== MAGOHB Mago homolog B, exon junction complex subunit in Sus scrofa [F1SQ44] ==

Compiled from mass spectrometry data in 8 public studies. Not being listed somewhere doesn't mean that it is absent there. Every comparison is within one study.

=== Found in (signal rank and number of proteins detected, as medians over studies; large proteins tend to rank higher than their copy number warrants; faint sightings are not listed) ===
pancreatic ductal organoids [no. 600 of 8300 (1 study)]
peripheral blood mononuclear cells [no. 720 of 2800 (1 study)]
jejunum (Sus scrofa domesticus with Porcine epidemic diarrhea virus) [no. 650 of 1300 (1 study)]
jejunum [no. 720 of 1300 (1 study)]
airway leukocytes [no. 1300 of 2400 (1 study)]
pancreas [no. 2200 of 6900 (1 study)]
lung upper lobe [no. 1600 of 2900 (1 study)]
lung lower lobe [no. 1600 of 3200 (1 study)]
granulosa cells [no. 2100 of 3100 (1 study)]
anterior pituitary cells [no. 3300 of 6400 (1 study)]